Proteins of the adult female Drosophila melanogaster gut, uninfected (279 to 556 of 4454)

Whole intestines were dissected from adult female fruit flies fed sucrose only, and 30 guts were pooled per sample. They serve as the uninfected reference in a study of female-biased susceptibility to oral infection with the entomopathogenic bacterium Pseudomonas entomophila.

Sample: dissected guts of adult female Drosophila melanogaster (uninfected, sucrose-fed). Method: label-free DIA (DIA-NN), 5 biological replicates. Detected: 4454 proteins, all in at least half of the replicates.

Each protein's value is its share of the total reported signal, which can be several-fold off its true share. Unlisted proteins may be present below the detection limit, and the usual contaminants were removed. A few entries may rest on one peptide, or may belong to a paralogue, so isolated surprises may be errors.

279. RH72336p (Vps2)  0.064%
280. Endoplasmic reticulum chaperone BiP (Hsc70-3)  0.063%
281. NADH dehydrogenase (Ubiquinone) 39 kDa subunit, isoform A (ND-39)  0.063%
282. 40S ribosomal protein S27 (RpS27)  0.063%
283. Enoyl-CoA hydratase, short chain 1, isoform A (Echs1)  0.062%
284. ATP synthase subunit d, mitochondrial (ATPsynD)  0.062%
285. Cystathionine gamma-lyase (Eip55E)  0.062%
286. Ras-like GTP-binding protein Rho1 (Rho1)  0.062%
287. GH02075p (Tspo)  0.062%
288. Sodium/potassium-transporting ATPase subunit alpha (Atpalpha)  0.061%
289. Aconitate hydratase, mitochondrial (mAcon1)  0.061%
290. Tetraspanin (Tsp42Eb)  0.061%
291. Dipeptidase C, isoform A (Dip-C)  0.06%
292. RutC family protein UK114 (UK114)  0.06%
293. Dihydrolipoyllysine-residue succinyltransferase component of 2-oxoglutarate dehydrogenase complex, mitochondrial (alpha-KGDHC)  0.06%
294. Superoxide dismutase [Mn], mitochondrial (Sod2)  0.059%
295. Pyridoxal kinase (Pdxk)  0.059%
296. Tropomyosin-1, isoforms 33/34 (Tm1)  0.057%
297. Probable cytochrome P450 28d1 (Cyp28d1)  0.057%
298. Alpha-glucosidase (Mal-A7)  0.057%
299. Receptor expression-enhancing protein (ReepB)  0.057%
300. NADH dehydrogenase [ubiquinone] 1 beta subcomplex subunit 3 (ND-B12)  0.057%
301. V-type proton ATPase subunit a (Vha100-2)  0.056%
302. Succinate--CoA ligase (ScsbetaA)  0.056%
303. 6-phosphogluconate dehydrogenase, decarboxylating (Pgd)  0.056%
304. Alanine transaminase (ALT)  0.056%
305. Acyl-CoA synthetase long-chain, isoform J (Acsl)  0.055%
306. Peroxiredoxin 2 (Prx2)  0.055%
307. Trypsin eta (etaTry)  0.055%
308. ATP-binding cassette sub-family D member 3 (Abcd3)  0.054%
309. Short-chain dehydrogenase/reductase 3 (Ldsdh1)  0.054%
310. DNA/RNA non-specific endonuclease domain-containing protein (Dmel\CG14120)  0.054%
311. GEO09659p1 (Dmel\CG13220)  0.054%
312. Aldehyde dehydrogenase type III, isoform Q (Aldh-III)  0.054%
313. Heat shock protein 68 (Hsp68/Hsc70-2/Hsc70-4/…)  0.054%
314. Pyruvate kinase (Pyk)  0.053%
315. AT21416p (Past1)  0.053%
316. MIP09469p (Dmel\CG9380)  0.053%
317. Papilin (Ppn)  0.053%
318. Malate dehydrogenase (Mdh1)  0.052%
319. Alpha-mannosidase (LManIII)  0.052%
320. Pyruvate carboxylase (PCB)  0.052%
321. 26S proteasome regulatory subunit 8 (Rpt6/Rpt2)  0.052%
322. Uncharacterized protein, isoform H (Dmel\CG3164)  0.051%
323. V-type proton ATPase subunit a (Vha100-5)  0.051%
324. NTPase, isoform F (NTPase)  0.051%
325. Enolase (Eno)  0.051%
326. Acyl-CoA binding protein 3, isoform A (Acbp3)  0.051%
327. Elongation factor 1-gamma (eEF1gamma)  0.05%
328. Glucosidase II subunit alpha (GCS2alpha)  0.05%
329. Transgelin (Chd64)  0.05%
330. Adenylate kinase 2 (Ak2)  0.05%
331. Protein disulfide-isomerase (Pdi)  0.049%
332. Eukaryotic translation initiation factor 3 subunit C (eIF3c)  0.049%
333. GH04039p (Dmel\CG3625)  0.049%
334. Jonah 25Biii (Jon25Biii)  0.049%
335. GH01837p (FOHSDR)  0.049%
336. DnaJ-like-2, isoform A (Droj2)  0.049%
337. Fatty acid transport protein 1, isoform F (Fatp1)  0.049%
338. Venom dipeptidyl peptidase 4 (Dmel\CG11034)  0.048%
339. GH07575p (Dmel\CG10912)  0.048%
340. LD37574p (yps)  0.048%
341. Mitochondrial-processing peptidase subunit beta (UQCR-C1)  0.047%
342. Dodeca-satellite-binding protein 1, isoform A (Dp1)  0.047%
343. Glutathione S transferase E9 (GstE9)  0.047%
344. Thioredoxin reductase 1, mitochondrial (Trxr1)  0.047%
345. Proteasome subunit alpha type-3 (Prosalpha7)  0.047%
346. RE01730p (Swim)  0.047%
347. Coactosin-like protein (Dmel\CG6891)  0.047%
348. Surfeit locus protein 4 homolog (Surf4)  0.046%
349. 5'-nucleotidase (veil)  0.046%
350. DUF3421 domain-containing protein (Dmel\CG16775)  0.046%
351. Trehalose 6-phosphate phosphatase (Tppl)  0.046%
352. Tetraspanin-2A (Tsp2A)  0.046%
353. 1-Acylglycerol-3-phosphate O-acyltransferase 3, isoform E (Agpat3)  0.045%
354. V-type proton ATPase subunit d 1 (VhaAC39-1)  0.045%
355. Probable isocitrate dehydrogenase [NAD] subunit alpha, mitochondrial (Idh3a)  0.045%
356. Sodium/potassium-transporting ATPase subunit beta-1 (nrv1)  0.045%
357. LD21576p (Nap1)  0.045%
358. Eukaryotic translation initiation factor 3 subunit A (eIF3a)  0.044%
359. Annexin B9 (AnxB9)  0.044%
360. Probable cytochrome P450 6d5 (Cyp6d5)  0.044%
361. Tubulin beta-2 chain (betaTub85D/betaTub56D)  0.044%
362. Ascorbate ferrireductase (transmembrane) (Dmel\CG10165)  0.043%
363. Trypsin epsilon (epsilonTry)  0.043%
364. Kazachoc, isoform G (kcc)  0.043%
365. Sterol carrier protein 2 (Dmel\CG17597)  0.043%
366. Eukaryotic translation initiation factor 2 subunit 1 (eIF2alpha)  0.043%
367. Intraflagellar transport protein 172 homolog (Oseg2)  0.043%
368. Large ribosomal subunit protein P1 (RpLP1)  0.043%
369. Blocked early in transport 1, isoform A (Bet1)  0.043%
370. NADH dehydrogenase [ubiquinone] 1 beta subcomplex subunit 9 (ND-B22)  0.042%
371. Levy, isoform A (levy)  0.042%
372. Probable cytochrome P450 9f2 (Cyp9f2)  0.042%
373. Glutathione synthetase (Gss2)  0.042%
374. HL08109p (Acaa)  0.042%
375. Cell cycle control protein 50A (CDC50)  0.042%
376. Glutathione S transferase D8 (GstD8)  0.042%
377. Oxoglutarate dehydrogenase (succinyl-transferring) (Ogdh)  0.042%
378. Metallothionein-1 (MtnA)  0.042%
379. Peptidyl-prolyl cis-trans isomerase (Dmel\CG2852)  0.041%
380. Luciferin 4-monooxygenase (Dmel\CG6178)  0.041%
381. Very long-chain specific acyl-CoA dehydrogenase, mitochondrial (cg7461)  0.041%
382. RH49330p (Sccpdh2)  0.041%
383. GEO09626p1 (ND-MLRQ)  0.041%
384. ADP ribosylation factor 4 (Arf4/Arf1)  0.041%
385. Fructose-bisphosphate aldolase (Ald1)  0.041%
386. RE68036p (Dmel\CG14615)  0.041%
387. Single-stranded DNA-binding protein, mitochondrial (mtSSB)  0.04%
388. NADH dehydrogenase [ubiquinone] 1 alpha subcomplex subunit 6 (ND-B14)  0.04%
389. Eukaryotic translation initiation factor 2 subunit 2 (eIF2beta)  0.04%
390. Tetraspanin (Tsp29Fa)  0.04%
391. NAD(P)H-hydrate epimerase (Naxe)  0.04%
392. GM04645p (Ugt302C1)  0.04%
393. IP19903p (CG3884-RB)  0.04%
394. NADH dehydrogenase [ubiquinone] 1 alpha subcomplex subunit 8 (ND-19)  0.04%
395. GEO12560p1 (BcDNA:RE57454)  0.039%
396. Aspartate aminotransferase (Got2)  0.039%
397. Acyltransferase (Dmel\CG1941)  0.039%
398. GCS light chain (Gclm)  0.039%
399. Profilin (chic)  0.039%
400. RE08710p (Dmel\CG16749)  0.039%
401. Proteasome subunit beta (Prosbeta1)  0.039%
402. Cytosolic Prostaglandin E synthase (cPges)  0.039%
403. Vibrator, isoform B (vib)  0.039%
404. NADP-retinol dehydrogenase (CG30491)  0.038%
405. SD10469p (Dmel\CG8468)  0.038%
406. Glutamate carrier 1, isoform A (GC1)  0.038%
407. Cytochrome c-1 (Cyt-c-d/Cyt-c-p)  0.038%
408. Heterogeneous nuclear ribonucleoprotein 27C (Hrb27C)  0.038%
409. Zinc carboxypeptidase A 1 (Dmel\CG18585)  0.038%
410. Muscle-specific protein 20 (Mp20)  0.038%
411. Translocating chain-associated membrane protein (TRAM)  0.038%
412. Charged multivesicular body protein 1, isoform A (Chmp1)  0.038%
413. Titin (sls)  0.038%
414. Spectrin beta chain (beta-Spec)  0.038%
415. Thioredoxin-dependent peroxide reductase, mitochondrial (Prx3)  0.038%
416. Alkaline phosphatase (Alp6)  0.038%
417. Acyl-CoA-binding protein homolog (Acbp2)  0.037%
418. Probable cytochrome P450 6a23 (Cyp6a23)  0.037%
419. Regucalcin (smp-30)  0.037%
420. EG:BACR7A4.14 protein (EG:BACR7A4.14)  0.037%
421. GTP:AMP phosphotransferase, mitochondrial (Ak3)  0.037%
422. Translocon-associated protein subunit delta (Tapdelta)  0.037%
423. Cytochrome b5 (Dmel\CG3566)  0.037%
424. Cytochrome c oxidase subunit 7A, mitochondrial (COX7A)  0.036%
425. Uncharacterized protein, isoform O (BcDNA:RH27395)  0.036%
426. Succinate dehydrogenase cytochrome b560 subunit, mitochondrial (SdhC)  0.036%
427. HL01062p (nebu)  0.036%
428. GTP-binding nuclear protein Ran (Ran)  0.036%
429. Pyruvate dehydrogenase E1 component subunit alpha (Pdha)  0.036%
430. Small nuclear ribonucleoprotein-associated protein B (SmB)  0.036%
431. Protein Nazo (Nazo)  0.036%
432. CDGSH iron-sulfur domain protein (Cisd)  0.036%
433. Caseinolytic protease chaperone subunit, isoform C (ClpX)  0.036%
434. FI19014p1 (Fim)  0.035%
435. High mobility group protein D (HmgD/HmgZ)  0.035%
436. N-acyl-aliphatic-L-amino acid amidohydrolase (Dmel\CG6726)  0.035%
437. 3-hydroxyacyl-CoA dehydrogenase type-2 (scu)  0.035%
438. Myosin heavy chain, non-muscle (zip)  0.035%
439. Tubulin polymerization-promoting protein homolog (ringer)  0.035%
440. Galectin (Dmel\CG5335)  0.035%
441. Isocitrate dehydrogenase (NAD(+)) 3 non-catalytic subunit gamma, isoform A (Idh3g)  0.035%
442. Beta-site APP-cleaving enzyme, isoform A (Bace)  0.035%
443. Acyl-coenzyme A oxidase (Dmel\CG17544)  0.034%
444. Vanin-like protein 1 (vanin-like)  0.034%
445. Prohibitin (Phb2)  0.034%
446. Vig2, isoform B (vig2)  0.034%
447. FI16963p1 (CG12726)  0.034%
448. GH21490p (Dmel\CG6484)  0.034%
449. Succinate dehydrogenase [ubiquinone] flavoprotein subunit, mitochondrial (SdhA)  0.034%
450. Widerborst, isoform H (wdb)  0.034%
451. Alpha-glucosidase (Mal-A8)  0.034%
452. Dehydrogenase/reductase 4 (Dhrs4)  0.034%
453. Glutathione S transferase O3 (GstO3)  0.034%
454. Pleckstrin homology domain-containing family F member 1 homolog (rush)  0.033%
455. Adenosylhomocysteinase (Ahcy)  0.033%
456. Jonah 44E, isoform A (Jon44E)  0.033%
457. Enoyl-CoA hydratase (Mtpalpha)  0.033%
458. Glycerol-3-phosphate acyltransferase 4, isoform D (Gpat4)  0.033%
459. Actin-related protein 2/3 complex subunit 4 (Arpc4)  0.033%
460. LD07162p (vig)  0.033%
461. JIL-1 anchoring and stabilizing protein, isoform A (Jasper)  0.033%
462. Translocon-associated protein subunit alpha (l(1)G0320)  0.033%
463. FI03416p (Ugt37D1)  0.033%
464. Probable cytochrome P450 6a14 (Cyp6a14/Cyp6g1)  0.033%
465. Probable cytochrome P450 12a4, mitochondrial (Cyp12a4)  0.033%
466. Adenosine deaminase (Adgf-A)  0.033%
467. GH04538p (Dmel\CG8785)  0.032%
468. Probable transaldolase (Taldo)  0.032%
469. Cytochrome b5 (Cyt-b5)  0.032%
470. GH09876p (BEST:GH09876)  0.032%
471. Zinc carboxypeptidase A 1 (Dmel\CG14820)  0.032%
472. Calnexin 99A, isoform A (Cnx14D)  0.032%
473. RH59310p (spidey)  0.032%
474. Myosin light chain alkali (Mlc1)  0.032%
475. Trypsin zeta (zetaTry)  0.032%
476. Activity-regulated cytoskeleton associated protein 1 (Arc1)  0.032%
477. Peptidase S1 domain-containing protein (Dmel\CG18180)  0.032%
478. LD18904p (schlank)  0.032%
479. GEO11136p1 (Dmel\CG34026)  0.032%
480. Glycerol-3-phosphate dehydrogenase [NAD(+)], cytoplasmic (Gpdh1)  0.032%
481. Putative inorganic phosphate cotransporter (CT42567)  0.032%
482. Proteasome subunit beta (Prosbeta5)  0.032%
483. FI01423p (GstE3)  0.032%
484. GEO07753p1 (Dmel\CG11151)  0.032%
485. UDP-glucose 4-epimerase (Gale)  0.032%
486. Leukotriene A(4) hydrolase (pepCG10602)  0.032%
487. Glutamine synthetase 2 cytoplasmic (Gs2)  0.032%
488. Cdc42-interacting protein 4, isoform B (Cip4)  0.032%
489. AT01533p (Tmem214)  0.031%
490. CHOp24, isoform A (CHOp24)  0.031%
491. Glutamine synthetase 1, mitochondrial (Gs1)  0.031%
492. GH07301p (CT9987)  0.031%
493. LD37241p (slif)  0.031%
494. 26S proteasome regulatory subunit 4 (Rpt2)  0.031%
495. Translocon-associated protein subunit beta (SsRbeta)  0.031%
496. 39 kDa FK506-binding nuclear protein (Fkbp39)  0.031%
497. Congested-like trachea protein (colt)  0.031%
498. Serine protease 1 (Jon99Cii/Jon99Ciii)  0.031%
499. Granny smith, isoform F (grsm)  0.031%
500. Carboxylic ester hydrolase (Dmel\CG3841)  0.031%
501. Argininosuccinate synthase (Ass)  0.031%
502. EG:BACR19J1.2 protein (Dmel\CG5254)  0.031%
503. MICOS complex subunit Mic60 (Mitofilin)  0.031%
504. Serine protease K12H4.7 (Dmel\CG18493)  0.031%
505. Beta-galactosidase (Gal)  0.031%
506. UNC93-like protein (CG4928)  0.03%
507. Oxygen-dependent coproporphyrinogen-III oxidase (Coprox)  0.03%
508. Eukaryotic translation initiation factor 3 subunit B (eIF3b)  0.03%
509. Cytochrome c oxidase subunit 5A, mitochondrial (COX5A)  0.03%
510. Nascent polypeptide-associated complex subunit alpha (Nacalpha)  0.03%
511. Uncharacterized protein, isoform B (CG9480)  0.03%
512. Multidrug resistance protein 5, isoform E (Dmel\CG4562)  0.03%
513. UPF0389 protein CG9231 (CG9231)  0.03%
514. Proteasome subunit beta type-3 (Prosbeta3)  0.03%
515. Actin-related protein 2/3 complex subunit 2 (Arpc2)  0.03%
516. GH10201p (Dmel\CG3106)  0.03%
517. EG:BACR42I17.2 protein (EG:BACR42I17.2)  0.029%
518. Cytoplasmic aconitate hydratase (Irp-1A)  0.029%
519. Myosin regulatory light chain sqh (sqh)  0.029%
520. GEO07291p1 (Obp99c)  0.029%
521. Signal peptidase complex subunit 2 (Spase25)  0.029%
522. NADH dehydrogenase [ubiquinone] 1 alpha subcomplex subunit 12 (ND-B17.2)  0.029%
523. Proteasome subunit alpha type-4 (Prosalpha3)  0.029%
524. Alkaline phosphatase 4 (Alp4)  0.029%
525. Transmembrane emp24 domain-containing protein eca (eca)  0.029%
526. IP11040p (Dmel\CG18547)  0.029%
527. Methionine aminopeptidase 2 (und)  0.029%
528. Trypsin iota (iotaTry)  0.029%
529. Dolichyl-diphosphooligosaccharide--protein glycosyltransferase subunit 1 (CG5364)  0.029%
530. RE03883p (Dmel\CG13321)  0.029%
531. Epoxide hydrolase (Jheh1)  0.029%
532. GH08205p (Dmel\CG3906)  0.029%
533. Cytochrome c1, heme protein, mitochondrial (Cyt-c1L)  0.029%
534. GH03305p (Phgdh)  0.029%
535. Translation machinery-associated protein 7 homolog (CG13364)  0.028%
536. Proteasome subunit beta (Prosbeta2)  0.028%
537. Lactoylglutathione lyase (Glo1)  0.028%
538. T-complex protein 1 subunit epsilon (CCT5)  0.028%
539. GH07340p (Dmel\CG7556)  0.028%
540. Replication stress response regulator SDE2 (Dmel\CG5986)  0.028%
541. T-complex protein 1 subunit delta (CCT4)  0.028%
542. Translocon-associated protein subunit gamma (CK01296)  0.028%
543. Proteasome subunit beta type-4 (Prosbeta7)  0.028%
544. Aldose 1-epimerase (Dmel\CG10467)  0.027%
545. NADH dehydrogenase (Ubiquinone) 24 kDa subunit, isoform A (ND-24)  0.027%
546. Peptidylprolyl isomerase (zda)  0.027%
547. FI03680p (Dmel\CG8128)  0.027%
548. Phosphotransferase (Hex-C)  0.027%
549. Uncharacterized protein, isoform C (Dmel\CG11857)  0.027%
550. Eukaryotic translation initiation factor 4H (eIF4H1)  0.027%
551. Peptidase_M14 domain-containing protein (Dmel\CG7025)  0.027%
552. Heat shock 70 kDa protein cognate 5 (Hsc70-5)  0.027%
553. AP-3 complex subunit delta (g)  0.027%
554. Eukaryotic translation initiation factor 5A (eEF5)  0.027%
555. DnaJ homolog shv (shv)  0.027%
556. Fatty acid synthase 1, isoform C (FASN1)  0.027%